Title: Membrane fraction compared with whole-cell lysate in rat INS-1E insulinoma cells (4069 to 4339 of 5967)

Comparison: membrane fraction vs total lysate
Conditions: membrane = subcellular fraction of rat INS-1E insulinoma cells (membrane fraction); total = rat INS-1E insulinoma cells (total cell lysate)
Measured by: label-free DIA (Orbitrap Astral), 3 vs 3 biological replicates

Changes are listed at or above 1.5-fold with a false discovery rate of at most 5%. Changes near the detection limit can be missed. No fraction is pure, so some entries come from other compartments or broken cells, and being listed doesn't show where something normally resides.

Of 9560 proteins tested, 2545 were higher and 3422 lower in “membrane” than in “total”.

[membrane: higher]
Jakmip1 (Janus kinase and microtubule-interacting protein 1): 1.7-fold, 3/3 agree; Nfe2l1 (Endoplasmic reticulum membrane sensor NFE2L1): 1.7-fold, 3/3 agree; Gdap2 (Ganglioside-induced differentiation-associated-protein 2): 1.7-fold, 3/3 agree; Pnkd (PNKD metallo-beta-lactamase domain containing): 1.7-fold, 3/3 agree; Mtfr1 (Mitochondrial fission regulator 1): 1.7-fold, 3/3 agree; Slc26a11 (Solute carrier family 26 member 11): 1.7-fold, 3/3 agree; Tmem65 (Transmembrane protein 65): 1.7-fold, 3/3 agree; Rhbdd1 (Rhomboid-related protein 4): 1.7-fold, 3/3 agree.
Epb41l4a (Erythrocyte membrane protein band 4.1 like 4A): 1.7-fold, 3/3 agree; Cdc73 (Parafibromin): 1.7-fold, 3/3 agree; Rab11fip1 (Rab11 family-interacting protein 1): 1.7-fold, 3/3 agree; Clec16a (C-type lectin domain containing 16A): 1.7-fold, 3/3 agree; Phb1 (Prohibitin 1): 1.7-fold, 3/3 agree; Gramd1c (GRAM domain containing 1C): 1.7-fold, 3/3 agree; Pex26 (Peroxisomal biogenesis factor 26): 1.7-fold, 3/3 agree; Orc2 (Origin recognition complex subunit 2): 1.7-fold, 3/3 agree.
Napa (Alpha-soluble NSF attachment protein): 1.7-fold, 3/3 agree; Msi2 (Musashi RNA-binding protein 2): 1.7-fold, 3/3 agree; Med12l (Mediator complex subunit 12L): 1.7-fold, 3/3 agree; Rab18 (Ras-related protein Rab-18): 1.7-fold, 3/3 agree; Ercc6 (DNA excision repair protein ERCC-6): 1.7-fold, 3/3 agree; Ctsc (Dipeptidyl peptidase 1): 1.7-fold, 3/3 agree; Enpp2 (Autotaxin): 1.7-fold, 3/3 agree; Apool (MICOS complex subunit): 1.7-fold, 3/3 agree.
Poglut1 (Protein O-glucosyltransferase 1): 1.7-fold, 3/3 agree; Rcc1 (Regulator of chromosome condensation 1): 1.7-fold, 3/3 agree; Gaa (Lysosomal alpha-glucosidase): 1.7-fold, 3/3 agree; Pknox1 (PBX/knotted 1 homeobox 1): 1.7-fold, 3/3 agree; Lrp11 (Low-density lipoprotein receptor-related protein 11): 1.7-fold, 3/3 agree; Mrpl2 (Large ribosomal subunit protein uL2m): 1.7-fold, 3/3 agree; Tshz1 (Teashirt zinc finger homeobox 1): 1.7-fold, 3/3 agree; B4gat1 (Beta-1,4-glucuronyltransferase 1): 1.7-fold, 3/3 agree.
Zgrf1 (5'-3' DNA helicase ZGRF1): 1.7-fold, 3/3 agree; Rbm33 (RNA-binding protein 33): 1.7-fold, 3/3 agree; Mcrs1 (Microspherule protein 1): 1.7-fold, 3/3 agree; Rmdn1 (Regulator of microtubule dynamics protein 1): 1.7-fold, 3/3 agree; Dipk1a (Divergent protein kinase domain 1A): 1.7-fold, 3/3 agree; Lsg1 (Large subunit GTPase 1 homolog): 1.7-fold, 3/3 agree; Abhd17c (Alpha/beta hydrolase domain-containing protein 17C): 1.7-fold, 3/3 agree; B3galt2 (Hexosyltransferase): 1.7-fold, 3/3 agree.
Vat1 (Synaptic vesicle membrane protein VAT-1 homolog): 1.7-fold, 3/3 agree; Scyl3 (SCY1 like pseudokinase 3): 1.7-fold, 3/3 agree; Ldb1 (LIM domain binding 1): 1.7-fold, 3/3 agree; Dhrs1 (Dehydrogenase/reductase SDR family member 1): 1.7-fold, 3/3 agree; Mia2 (MIA SH3 domain ER export factor 2): 1.7-fold, 3/3 agree; Pcdhb2 (Protocadherin beta 2): 1.7-fold, 3/3 agree; Rnf170 (E3 ubiquitin-protein ligase RNF170): 1.7-fold, 3/3 agree; Immp1l (Mitochondrial inner membrane protease subunit): 1.7-fold, 3/3 agree.
Kat7 (Histone acetyltransferase): 1.7-fold, 3/3 agree; Entpd4 (Ectonucleoside triphosphate diphosphohydrolase 4): 1.7-fold, 3/3 agree; Rnft1 (E3 ubiquitin-protein ligase RNFT1): 1.7-fold, 3/3 agree; Syngr1 (Synaptogyrin-1): 1.7-fold, 3/3 agree; Ints11 (Integrator complex subunit 11): 1.7-fold, 3/3 agree; Ash2l (ASH2 like histone lysine methyltransferase complex subunit): 1.7-fold, 3/3 agree; Atp6v0a1 (V-type proton ATPase 116 kDa subunit a 1): 1.7-fold, 3/3 agree; Arrdc4 (Arrestin domain containing 4): 1.7-fold, 3/3 agree.
Ccdc82 (Coiled-coil domain-containing protein 82): 1.7-fold, 3/3 agree; Sec22a (Vesicle-trafficking protein SEC22a): 1.7-fold, 3/3 agree; Msl2 (MSL complex subunit 2): 1.7-fold, 3/3 agree; Foxp4 (Forkhead box P4): 1.7-fold, 3/3 agree; Nnat (Neuronatin): 1.7-fold, 3/3 agree; Nsg2 (Neuronal vesicle trafficking-associated protein 2): 1.7-fold, 3/3 agree; Serbp1 (SERPINE1 mRNA-binding protein 1): 1.7-fold, 3/3 agree; Acadvl (Very long-chain specific acyl-CoA dehydrogenase, mitochondrial): 1.7-fold, 3/3 agree.
Acadl (Long-chain specific acyl-CoA dehydrogenase, mitochondrial): 1.7-fold, 3/3 agree; Ssc5d (Soluble scavenger receptor cysteine-rich domain-containing protein SSC5D): 1.7-fold, 3/3 agree; Rtn4 (Reticulon-4): 1.7-fold, 3/3 agree; Atp8b1 (Phospholipid-transporting ATPase IC): 1.7-fold, 3/3 agree; Spint2 (Kunitz-type protease inhibitor 2): 1.7-fold, 3/3 agree; Ca5b (Carbonic anhydrase 5B, mitochondrial): 1.7-fold, 3/3 agree; Ep300 (histone acetyltransferase): 1.7-fold, 3/3 agree; Surf4 (Surfeit locus protein 1): 1.7-fold, 3/3 agree.
Cnnm3 (Metal transporter): 1.7-fold, 3/3 agree; Rpl27 (Large ribosomal subunit protein eL27): 1.7-fold, 3/3 agree; Gria4 (Glutamate receptor): 1.7-fold, 3/3 agree; Arsl (Steryl-sulfatase): 1.7-fold, 3/3 agree; Csnk1g2 (Casein kinase I isoform gamma-2): 1.7-fold, 3/3 agree; Ext1 (Exostosin-1): 1.7-fold, 3/3 agree; Cenpf (Centromere protein F): 1.7-fold, 3/3 agree; Zw10 (Centromere/kinetochore protein zw10 homolog): 1.7-fold, 3/3 agree.
Pgrmc1 (Membrane-associated progesterone receptor component 1): 1.7-fold, 3/3 agree; Xk (XK-related protein): 1.7-fold, 3/3 agree; Slc9a7 (Sodium/hydrogen exchanger): 1.7-fold, 3/3 agree; Pds5b (Sister chromatid cohesion protein PDS5 homolog B): 1.7-fold, 3/3 agree; Ero1b (Endoplasmic reticulum oxidoreductase 1 beta): 1.7-fold, 3/3 agree; Uhrf1 (E3 ubiquitin-protein ligase UHRF): 1.7-fold, 3/3 agree; Astn1 (Astrotactin 1): 1.7-fold, 3/3 agree; Spint1 (Kunitz-type protease inhibitor 1): 1.7-fold, 3/3 agree.
Pc (Pyruvate carboxylase, mitochondrial): 1.7-fold, 3/3 agree; Cwf19l2 (CWF19-like protein 2): 1.7-fold, 3/3 agree; Mterf1 (Transcription termination factor 1, mitochondrial): 1.7-fold, 3/3 agree; Cggbp1 (CGG triplet repeat binding protein 1): 1.7-fold, 3/3 agree; Zfp609 (Zinc finger protein 609): 1.7-fold, 3/3 agree; St8sia1 (Alpha-N-acetylneuraminide alpha-2,8-sialyltransferase): 1.7-fold, 3/3 agree; Abcc4 (ATP binding cassette subfamily C member 4): 1.7-fold, 3/3 agree; Stard3nl (STARD3 N-terminal like): 1.7-fold, 3/3 agree.
Mrpl22 (Large ribosomal subunit protein uL22m): 1.7-fold, 3/3 agree; Edem2 (alpha-1,2-Mannosidase): 1.7-fold, 3/3 agree; Eml4 (Echinoderm microtubule-associated protein-like 4): 1.7-fold, 3/3 agree; Tpcn1 (Two pore calcium channel protein 1): 1.7-fold, 3/3 agree; Chd6 (Chromodomain helicase DNA binding protein 6): 1.7-fold, 3/3 agree; Cacna1g (Voltage-dependent T-type calcium channel subunit alpha-1G): 1.7-fold, 3/3 agree; Tmed2 (Transmembrane emp24 domain-containing protein 2): 1.7-fold, 3/3 agree; Slco4a1 (Solute carrier organic anion transporter family member 4A1): 1.7-fold, 3/3 agree.
Agrn (Agrin): 1.7-fold, 3/3 agree; C5h1orf174 (Similar to human chromosome 1 open reading frame 174): 1.7-fold, 3/3 agree; Kcnq2 (Potassium voltage-gated channel subfamily Q member 2): 1.7-fold, 3/3 agree; Snap47 (Synaptosomal-associated protein 47): 1.7-fold, 3/3 agree; Top3a (DNA topoisomerase): 1.7-fold, 3/3 agree; Znf513 (Zinc finger protein 513): 1.7-fold, 3/3 agree; Gpr108 (Protein GPR108): 1.7-fold, 3/3 agree; Crhr1 (Corticotropin-releasing factor receptor 1): 1.7-fold, 3/3 agree.
Tdp1 (Tyrosyl-DNA phosphodiesterase 1): 1.7-fold, 3/3 agree; Trps1 (Transcriptional repressor GATA binding 1): 1.7-fold, 3/3 agree; Tmem104 (Transmembrane protein 104): 1.7-fold, 3/3 agree; Slc9a9 (Sodium/hydrogen exchanger 9): 1.7-fold, 3/3 agree; Hint2 (Histidine triad nucleotide binding protein 2): 1.7-fold, 3/3 agree; Cpb2 (Carboxypeptidase B2): 1.7-fold, 3/3 agree; Vps26b (VPS26 retromer complex component B): 1.7-fold, 3/3 agree; Gcg (Glucagon): 1.7-fold, 3/3 agree.
Adgrg1 (Adhesion G-protein coupled receptor G1): 1.7-fold, 3/3 agree; Sec11c (Signal peptidase complex catalytic subunit SEC11C): 1.7-fold, 3/3 agree; Fbxl17l1 (RIKEN cDNA B630019K06 gene): 1.7-fold, 3/3 agree; Cnih2 (Protein cornichon homolog 2): 1.7-fold, 3/3 agree; Erlec1 (Endoplasmic reticulum lectin): 1.7-fold, 3/3 agree; Tmem9b (TMEM9 domain family, member B): 1.7-fold, 3/3 agree; Atrnl1 (Attractin-like protein 1): 1.7-fold, 3/3 agree; Fam3c (Protein FAM3C): 1.7-fold, 3/3 agree.
Lin9 (Lin-9 DREAM MuvB core complex component): 1.7-fold, 3/3 agree; Itpr2 (Inositol 1,4,5-trisphosphate receptor): 1.7-fold, 3/3 agree; Rxylt1 (Ribitol xylosyltransferase 1): 1.7-fold, 3/3 agree; Rft1 (Protein RFT1 homolog): 1.7-fold, 3/3 agree; Dennd11 (DENN domain-containing protein 11): 1.7-fold, 3/3 agree; Adam23 (ADAM metallopeptidase domain 23): 1.7-fold, 3/3 agree; Deaf1 (Deformed epidermal autoregulatory factor 1 homolog): 1.7-fold, 3/3 agree; Vps13d (Vacuolar protein sorting 13 homolog D): 1.7-fold, 3/3 agree.

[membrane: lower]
Pcmtd1 (Protein-L-isoaspartate O-methyltransferase domain-containing protein 1): 3.1-fold, 3/3 agree; Foxo1 (Forkhead box protein O1): 3.1-fold, 3/3 agree; Krt8 (Keratin, type II cytoskeletal 8): 3.1-fold, 3/3 agree; Rpa1 (Replication protein A subunit): 3.1-fold, 3/3 agree; Birc5 (Baculoviral IAP repeat-containing protein 5): 3.1-fold, 3/3 agree; Rnps1 (RNA-binding protein with serine-rich domain 1): 3-fold, 3/3 agree; Pacs1 (Phosphofurin acidic cluster sorting protein 1): 3-fold, 3/3 agree; Plekha7 (Pleckstrin homology domain containing A7): 3-fold, 3/3 agree; Ahcyl1 (Adenosylhomocysteinase-like 1): 3-fold, 3/3 agree; Psmd13 (26S proteasome non-ATPase regulatory subunit 13): 3-fold, 3/3 agree; Srf (Serum response factor): 3-fold, 2/2 agree; Kctd17 (Potassium channel tetramerization domain containing 17): 3-fold, 3/3 agree; Rpa3l1 (Replication protein A 14 kDa subunit): 3-fold, 3/3 agree; Gpx4 (Phospholipid hydroperoxide glutathione peroxidase): 3-fold, 3/3 agree.
Sarm1 (NAD(+) hydrolase SARM1): 3-fold, 3/3 agree; Tpp2 (Tripeptidyl-peptidase 2): 3-fold, 3/3 agree; Rbm14 (RNA-binding protein 14): 3-fold, 3/3 agree; Arhgef28 (Rho guanine nucleotide exchange factor 28): 3-fold, 2/2 agree; ENSRNOG00000063333 (Small nuclear ribonucleoprotein G): 3-fold, 3/3 agree; Aimp1 (Aminoacyl tRNA synthetase complex-interacting multifunctional protein 1): 3-fold, 3/3 agree; Sh2d5 (SH2 domain containing 5): 3-fold, 3/3 agree; Rdx (Radixin): 3-fold, 3/3 agree; Necap1 (Adaptin ear-binding coat-associated protein 1): 3-fold, 3/3 agree; Ahcyl2 (Adenosylhomocysteinase-like 2): 3-fold, 3/3 agree; Zc3h12c (Zinc finger CCCH type containing 12C): 3-fold, 3/3 agree; Tgs1 (Trimethylguanosine synthase): 3-fold, 3/3 agree; Riok1 (Serine/threonine-protein kinase RIO1): 3-fold, 3/3 agree; Nepro (Nucleolus and neural progenitor protein): 3-fold, 3/3 agree.
Mrnip (MRN complex interacting protein): 3-fold, 3/3 agree; Pex5 (Peroxisomal targeting signal 1 receptor): 3-fold, 3/3 agree; Tjp1 (Tight junction protein ZO-1): 3-fold, 3/3 agree; Hist1h2bq (Histone H2B): 3-fold, 3/3 agree; Txnl4b (Thioredoxin-like protein): 3-fold, 3/3 agree; Haus6 (HAUS augmin like complex subunit 6): 3-fold, 3/3 agree; Dcaf17 (DDB1 and CUL4 associated factor 17): 3-fold, 2/2 agree; Psme4 (Proteasome activator complex subunit 4): 3-fold, 3/3 agree; Pgbd5 (PiggyBac transposable element derived 5): 3-fold, 3/3 agree; ENSRNOG00000070725 (Tubulin alpha chain): 3-fold, 3/3 agree; Prp4k (Serine/threonine-protein kinase PRP4 homolog): 3-fold, 3/3 agree; Tsen54 (tRNA splicing endonuclease subunit 54): 3-fold, 3/3 agree; Atp4a (Potassium-transporting ATPase alpha chain 1): 3-fold, 2/2 agree; Epn1 (Epsin 1): 3-fold, 3/3 agree.
Pip4k2b (Phosphatidylinositol 5-phosphate 4-kinase type-2 beta): 3-fold, 3/3 agree; Adnp2 (ADNP homeobox 2): 3-fold, 3/3 agree; Cep97 (Centrosomal protein of 97 kDa): 3-fold, 3/3 agree; Nvl (Nuclear VCP-like): 3-fold, 3/3 agree; Kpna1 (Importin subunit alpha-5): 3-fold, 3/3 agree; Cars1 (Cysteine--tRNA ligase, cytoplasmic): 3-fold, 3/3 agree; Dnajc7 (DnaJ homolog subfamily C member 7): 3-fold, 3/3 agree; Erh (Enhancer of rudimentary homolog): 3-fold, 3/3 agree; Dapk1 (Death-associated protein kinase 1): 3-fold, 3/3 agree; Cep152 (Centrosomal protein 152): 3-fold, 2/2 agree; Traf3ip2 (Traf3 interacting protein 2): 3-fold, 2/2 agree; Katna1 (Katanin p60 ATPase-containing subunit A1): 3-fold, 3/3 agree; Ube3a (Ubiquitin-protein ligase E3A): 3-fold, 3/3 agree; Fhl2 (Four and a half LIM domains protein 2): 3-fold, 3/3 agree.
Ppp1r8 (Protein phosphatase 1, regulatory subunit 8): 3-fold, 3/3 agree; Abtb3 (Ankyrin repeat- and BTB/POZ domain-containing protein 3): 2.9-fold, 3/3 agree; Tango6 (Transport and golgi organization 6 homolog): 2.9-fold, 2/2 agree; Dync1li2 (Cytoplasmic dynein 1 light intermediate chain 2): 2.9-fold, 3/3 agree; Clasrp (CLK4-associating serine/arginine rich protein): 2.9-fold, 3/3 agree; Psmd2 (26S proteasome non-ATPase regulatory subunit 2): 2.9-fold, 3/3 agree; Maf1 (Repressor of RNA polymerase III transcription MAF1 homolog): 2.9-fold, 3/3 agree; Rbm22 (Pre-mRNA-splicing factor RBM22): 2.9-fold, 3/3 agree; Fyco1 (FYVE and coiled-coil domain-containing protein 1): 2.9-fold, 3/3 agree; Dcun1d4 (DCN1-like protein): 2.9-fold, 3/3 agree; Rbm4b (RNA-binding protein 4B): 2.9-fold, 3/3 agree; Larp6 (La ribonucleoprotein 6, translational regulator): 2.9-fold, 3/3 agree; Sipa1l3 (Signal-induced proliferation-associated 1 like 3): 2.9-fold, 3/3 agree; Btbd9 (BTB/POZ domain-containing protein 9): 2.9-fold, 3/3 agree.
Coasy (Bifunctional coenzyme A synthase): 2.9-fold, 3/3 agree; R3hcc1l (R3H domain and coiled-coil containing 1-like): 2.9-fold, 2/2 agree; Arhgef6 (Rho guanine nucleotide exchange factor 6): 2.9-fold, 3/3 agree; Hypk (Huntingtin interacting protein K): 2.9-fold, 2/2 agree; Ncoa1 (Nuclear receptor coactivator): 2.9-fold, 3/3 agree; Sapcd2 (Suppressor APC domain containing 2): 2.9-fold, 3/3 agree; Xrcc4 (DNA repair protein XRCC4): 2.9-fold, 3/3 agree; Rnf126 (RING-type E3 ubiquitin transferase): 2.9-fold, 3/3 agree; Fbxo25 (F-box only protein 25): 2.9-fold, 2/2 agree; Kctd10 (BTB/POZ domain-containing adapter for CUL3-mediated RhoA degradation protein 3): 2.9-fold, 3/3 agree; Sec24b (SEC24 homolog B, COPII coat complex component): 2.9-fold, 3/3 agree; Kcnip3 (Calsenilin): 2.9-fold, 2/2 agree; Arhgap27 (Rho GTPase activating protein 27): 2.9-fold, 3/3 agree; Wnk3 (Serine/threonine-protein kinase WNK3): 2.9-fold, 3/3 agree.
Cobll1 (Cordon-bleu WH2 repeat protein-like 1): 2.9-fold, 3/3 agree; Nlk (Serine/threonine-protein kinase NLK): 2.9-fold, 3/3 agree; Pop4 (Ribonuclease P protein subunit p29): 2.9-fold, 3/3 agree; Nras (GTPase NRas): 2.9-fold, 3/3 agree; Ptk2b (Protein-tyrosine kinase 2-beta): 2.9-fold, 3/3 agree; Dennd6a (DENN domain containing 6A): 2.9-fold, 3/3 agree; Mthfd1 (C-1-tetrahydrofolate synthase, cytoplasmic): 2.9-fold, 3/3 agree; Adrm1 (Proteasomal ubiquitin receptor ADRM1): 2.9-fold, 3/3 agree; Cplx2 (Complexin-2): 2.9-fold, 3/3 agree; Arrb1 (Beta-arrestin-1): 2.9-fold, 3/3 agree; Arl1 (ADP-ribosylation factor-like protein 1): 2.9-fold, 3/3 agree; Lipe (Hormone-sensitive lipase): 2.9-fold, 3/3 agree; Magi3 (Membrane-associated guanylate kinase, WW and PDZ domain-containing protein 3): 2.9-fold, 3/3 agree; Zc3hav1l (Zinc finger CCCH-type containing, antiviral 1 like): 2.9-fold, 2/2 agree.
Ddx19b (RNA helicase): 2.9-fold, 3/3 agree; Tfeb (Transcription factor EB): 2.9-fold, 3/3 agree; Map1s (Microtubule-associated protein 1S): 2.9-fold, 3/3 agree; Dctn4 (Dynactin subunit 4): 2.9-fold, 3/3 agree; Pard3 (Partitioning defective 3 homolog): 2.9-fold, 3/3 agree; Prrc1 (Protein PRRC1): 2.9-fold, 3/3 agree; Matr3 (Matrin-3): 2.9-fold, 3/3 agree; Itpkb (Inositol-trisphosphate 3-kinase B): 2.9-fold, 3/3 agree; Srsf2 (Serine/arginine-rich splicing factor 2): 2.9-fold, 3/3 agree; Cdkn1b (Cyclin-dependent kinase inhibitor 1B): 2.9-fold, 3/3 agree; Sipa1l1 (Signal-induced proliferation-associated 1 like 1): 2.9-fold, 3/3 agree; Bub1b (BUB1 mitotic checkpoint serine/threonine kinase B): 2.9-fold, 3/3 agree; Katnip (Katanin interacting protein): 2.8-fold, 3/3 agree; Ablim1 (Actin-binding LIM protein 1): 2.8-fold, 3/3 agree.
Peli1 (E3 ubiquitin-protein ligase pellino homolog): 2.8-fold, 2/2 agree; Zfp62 (Zinc finger protein 62): 2.8-fold, 3/3 agree; Cep112 (Centrosomal protein 112): 2.8-fold, 2/2 agree; Exoc7 (Exocyst complex component 7): 2.8-fold, 3/3 agree; Ica1 (Islet cell autoantigen 1): 2.8-fold, 3/3 agree; Nbeal2 (Neurobeachin-like 2): 2.8-fold, 3/3 agree; Pold3 (DNA polymerase delta subunit 3): 2.8-fold, 3/3 agree; Banf1 (Barrier-to-autointegration factor): 2.8-fold, 3/3 agree; Rcbtb1 (RCC1 and BTB domain-containing protein 1): 2.8-fold, 3/3 agree; Calcoco1 (Calcium-binding and coiled-coil domain-containing protein 1): 2.8-fold, 3/3 agree; Capzb (F-actin-capping protein subunit beta): 2.8-fold, 3/3 agree; Cox7b (Cytochrome c oxidase subunit 7B, mitochondrial): 2.8-fold, 3/3 agree; Eif2b1 (Translation initiation factor eIF2B subunit alpha): 2.8-fold, 3/3 agree; Aftph (Aftiphilin): 2.8-fold, 3/3 agree.
ENSRNOG00000065506 (Uncharacterized protein): 2.8-fold, 2/2 agree; Exoc5 (Exocyst complex component 5): 2.8-fold, 3/3 agree; Apbb1 (Amyloid beta precursor protein binding family B member 1): 2.8-fold, 3/3 agree; Clvs1 (Clavesin-1): 2.8-fold, 3/3 agree; Nek1 (non-specific serine/threonine protein kinase): 2.8-fold, 3/3 agree; Gid4 (GID complex subunit 4): 2.8-fold, 3/3 agree; Pold1 (DNA polymerase): 2.8-fold, 3/3 agree; Tepsin (AP-4 complex accessory subunit Tepsin): 2.8-fold, 2/2 agree; Psmd1 (26S proteasome non-ATPase regulatory subunit 1): 2.8-fold, 3/3 agree.